## dps DNA protection during starvation protein in Escherichia coli

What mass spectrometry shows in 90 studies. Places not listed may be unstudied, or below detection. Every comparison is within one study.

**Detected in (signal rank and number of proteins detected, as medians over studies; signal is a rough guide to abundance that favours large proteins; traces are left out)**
cultured cells (Escherichia coli with Escherichia phage hildybeyeler) — no. 2 of 2400 (1 study)
cultured cells (Escherichia coli with Eggerthella lenta) — no. 4 of 1300 (1 study)
adhered cells — no. 28 of 1000 (1 study)
biofilm (Proteus mirabilis with Escherichia coli) — no. 65 of 5300 (1 study)
biofilm (Proteus mirabilis with Escherichia coli with Enterococcus faecalis) — no. 82 of 5700 (1 study)
biofilm — no. 70 of 2100 (2 studies, 12 to 130)
cultured cells (Escherichia coli with Piromyces finnis) — no. 72 of 1600 (1 study)
cultured cells — no. 130 of 1600 (70 studies, middle half 44 to 250)
cultured cells (Escherichia coli with Escherichia virus T7) — no. 580 of 2700 (1 study)

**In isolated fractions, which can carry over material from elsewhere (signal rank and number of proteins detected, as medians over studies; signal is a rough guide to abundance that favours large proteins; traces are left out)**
cultured cells, membrane vesicles, gradient fraction 11 — no. 3 of 1900 (1 study)
cultured cells, Tris/Triton X-100-soluble fraction — no. 4 of 820 (1 study)
cultured cells, Tris/SDS-soluble fraction — no. 7 of 650 (1 study)
cultured cells, membrane vesicles, gradient fraction 10 — no. 12 of 1100 (1 study)
cultured cells, membrane vesicles — no. 25 of 1500 (1 study)
cultured cells, membranes — no. 30 of 1600 (2 studies, 7 to 54)
cultured cells, outer membrane vesicles — no. 26 of 210 (1 study)
cultured cells, protein aggregates — no. 93 of 2400 (1 study)
cultured cells, 20S particles — no. 69 of 1100 (1 study)
cultured cells, membrane vesicles, gradient fraction 8 — no. 96 of 2000 (1 study)
cultured cells, insoluble fraction — no. 99 of 1500 (4 studies, 11 to 240)
cultured cells, ribosomes — no. 71 of 660 (1 study)
cultured cells, cell surface — no. 77 of 700 (1 study)
colony biofilm, outer membrane and extracellular matrix — no. 74 of 610 (1 study)
cultured cells, 30S ribosomal particles — no. 120 of 1000 (1 study)
cultured cells, inclusion bodies — no. 140 of 1100 (1 study)
cultured cells, 40S particles — no. 140 of 1000 (1 study)
cultured cells, membrane vesicles, gradient fraction 7 — no. 200 of 2000 (1 study)
cultured cells, OOPS interphase — no. 180 of 1100 (1 study)
cultured cells, soluble high molecular weight fraction — no. 270 of 1800 (1 study)
cultured cells, soluble fraction — no. 340 of 2100 (1 study)
cultured cells, 50S ribosomal particles — no. 220 of 860 (1 study)

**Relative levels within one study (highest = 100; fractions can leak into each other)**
fractions of cultured cells: membrane vesicles, gradient fraction 11 100, membrane vesicles, gradient fraction 10 37, membrane vesicles 22, membranes 15, down to membrane vesicles, gradient fraction 4 4

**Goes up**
pta mutant vs wild type [Escherichia coli cells]: 1.7x (n=3)
periplasmic hGH production (DsbA signal peptide) vs empty vector [Escherichia coli W3110 Δrha cells carrying a rhamnose-inducible expression vector, grown in LB]: 1.5x (n=3)
early stationary phase vs exponential phase [Escherichia coli K-12 DH5α cells grown in M9LB medium]: 1.9x (n=3)
exponential phase vs lag phase [OOPS interphase (protein-RNA adducts) from UV-cross-linked Escherichia coli K-12 DH5α cells grown in M9LB medium]: 2x (n=3)
early stationary phase vs exponential phase [OOPS interphase (protein-RNA adducts) from UV-cross-linked Escherichia coli K-12 DH5α cells grown in M9LB medium]: 2x (n=3)
nitroxoline-resistant mutant M1 vs wild type [Escherichia coli ATCC 25922 grown to early stationary phase in Mueller-Hinton broth]: 1.5x (n=4)
lon E240K suppressor vs rnpA49 parent, both at 30 C [Escherichia coli K-12 MG1655 cultures]: 2.3x (n=2)
lon E240K suppressor vs rnpA49 parent, both at 40 C [Escherichia coli K-12 MG1655 cultures]: 3.4x (n=2)
5x rnpA49 amplification vs rnpA49 parent, both at 30 C [Escherichia coli K-12 MG1655 cultures]: 1.5x (n=2)
5x rnpA49 amplification vs rnpA49 parent, both at 40 C [Escherichia coli K-12 MG1655 cultures]: 2.4x (n=2)
recA deletion vs wild type, both treated with ciprofloxacin [Escherichia coli ATCC 25922 cultures in LB medium]: 1.6x (n=6)
recA deletion vs wild type, both treated with ciprofloxacin [Escherichia coli clinical isolate FI14 cultures in LB medium]: 1.5x (n=6)
glucose plus L-arginine vs glucose only, wild type [Escherichia coli BW25113 cells grown in M9 minimal medium]: 1.8x (n=3)
glucose plus casamino acids vs glucose only, wild type [Escherichia coli BW25113 cells grown in M9 minimal medium]: 2.1x (n=3)
glucose plus casamino acids vs glucose only, argR deletion [Escherichia coli BW25113 cells grown in M9 minimal medium]: 1.8x (n=3)

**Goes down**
L31 deletion vs wild type [Escherichia coli K-12 MG1655 cells]: 1.6x (n=3)
dnaKJ deletion vs wild type [Escherichia coli MG1655 cells grown in LB]: 2.4x (n=2)
dnaKJ and lon deletion vs wild type [Escherichia coli MG1655 cells grown in LB]: 1.9x (n=2)
editing-deficient IleRS vs wild-type IleRS, both with clpB deletion and valine added [Escherichia coli K-12 cells]: 1.8x (n=4)
valine added vs no addition, editing-deficient IleRS with clpB deletion [Escherichia coli K-12 cells]: 1.9x (n=4)
norvaline added vs no addition, editing-deficient IleRS with clpB deletion [Escherichia coli K-12 cells]: 1.5x (n=4)
valine added vs no addition, editing-deficient IleRS [Escherichia coli K-12 cells]: 1.5x (n=4)
fur deletion vs wild type, anaerobic growth [uropathogenic Escherichia coli CFT073 cells grown in MOPS glucose minimal medium]: 3.7x (n=3)
fur ryhB double deletion vs wild type, anaerobic growth [uropathogenic Escherichia coli CFT073 cells grown in MOPS glucose minimal medium]: 4.9x (n=3)
fur ryhB double deletion vs wild type, aerobic growth [uropathogenic Escherichia coli CFT073 cells grown in MOPS glucose minimal medium]: 5.9x (n=3)
aerobic vs anaerobic growth, wild type [uropathogenic Escherichia coli CFT073 cells grown in MOPS glucose minimal medium]: 2.1x (n=3); this study has 5 more such comparisons
90 min outgrowth vs stationary phase (0 min) [Escherichia coli K-12 cells growing in LB]: 2.6x (n=2)
miaA deletion vs wild type [extraintestinal pathogenic Escherichia coli strain UTI89 grown in LB to mid-log phase]: 3.2x (n=3)
relA spoT double mutant vs wild type [Escherichia coli MG1655 cultures grown to mid-log phase]: 1.6x (n=3)
RNase digestion vs no RNase [OOPS interphase (protein-RNA adducts) from UV-cross-linked Escherichia coli cells]: 2.1x (n=4)
sdsR deletion vs wild type [Escherichia coli K-12 MG1655 cells grown in Gutnick minimal medium and nitrogen-starved for 24 h]: 2.1x (n=3)
hfq deletion vs wild type [Escherichia coli K-12 MG1655 cells grown in Gutnick minimal medium and nitrogen-starved for 24 h]: 1.4x (n=3)
nitroxoline-resistant mutant M10 vs wild type [Escherichia coli ATCC 25922 grown to early stationary phase in Mueller-Hinton broth]: 2x (n=4)
tusA deletion vs wild type [Escherichia coli BW25113 cells grown anaerobically in LB with nitrate]: 6.8x (n=3)
mnmA deletion vs wild type [Escherichia coli BW25113 cells grown anaerobically in LB with nitrate]: 11x (n=3)
2,2'-dipyridyl (iron chelation) vs no chelator, in tusA deletion [Escherichia coli BW25113 cells grown anaerobically in LB with nitrate]: 3.2x (n=3)
0.95 mM glyphosate from start (chronic) vs vehicle control [Escherichia coli K-12 MG1655 cultures in minimal medium]: 3x (n=3)
K4M-derived strains (cnFDH) vs K4e parent (psFDH), during mevalonate production [formatotrophic engineered Escherichia coli strains carrying a mevalonate pathway plasmid, grown on formate and glucose]: 2.3x (n=4)
corramycin (0.125x MIC) vs DMSO [Escherichia coli ATCC 25922 cells grown in LB to early stationary phase]: 1.9x (n=4)
K4M* strain vs K4e parental strain, during mevalonate production [engineered formatotrophic Escherichia coli K4 strains carrying the mevalonate pathway plasmid]: 1.5x (n=4)
evolved K4Me1 vs K4e parental strain, during mevalonate production [engineered formatotrophic Escherichia coli K4 strains carrying the mevalonate pathway plasmid]: 2.4x (n=4)
evolved K4Me2 vs K4e parental strain, during mevalonate production [engineered formatotrophic Escherichia coli K4 strains carrying the mevalonate pathway plasmid]: 3.1x (n=4)
evolved K4Me1 vs K4e parental strain [engineered formatotrophic Escherichia coli K4 strains]: 1.6x (n=3)
evolved K4Me2 vs K4e parental strain [engineered formatotrophic Escherichia coli K4 strains]: 2.3x (n=3)
argR deletion vs wild type, both in glucose [Escherichia coli BW25113 cells grown in M9 minimal medium]: 1.9x (n=3)
argR deletion vs wild type, both in glucose plus L-arginine [Escherichia coli BW25113 cells grown in M9 minimal medium]: 2.7x (n=3)
argR deletion vs wild type, both in glucose plus casamino acids [Escherichia coli BW25113 cells grown in M9 minimal medium]: 1.9x (n=3)
0.05 mM IPTG vs no IPTG, phaB plasmid [engineered E. coli strain MX203 cultures]: 1.6x (n=3)

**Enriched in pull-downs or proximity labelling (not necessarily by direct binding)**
XP probe pull-down vs DMSO without probe [avidin pull-downs from Escherichia coli K12 cells]: 3.4x (n=4)
PL8 probe enrichment vs DMSO [probe-labelled proteins enriched from live Escherichia coli K12 ΔpdxJ cells]: 2x (n=3)
Resc4 pull-down vs column without bait [soluble lysate of Escherichia coli on Ni-NTA columns]: 96x (n=2)

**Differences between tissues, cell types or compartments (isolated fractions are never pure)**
Tris/Triton X-100-soluble fraction vs Tris-soluble fraction [Escherichia coli K-12 MG1655 cells grown in LB to early stationary phase]: 260x higher (n=3)
Tris/SDS-soluble fraction vs Tris-soluble fraction [Escherichia coli K-12 MG1655 cells grown in LB to early stationary phase]: 68x higher (n=3)
outer membrane vesicles vs parent whole bacteria [Escherichia coli cultured cells]: 34x lower (n=3)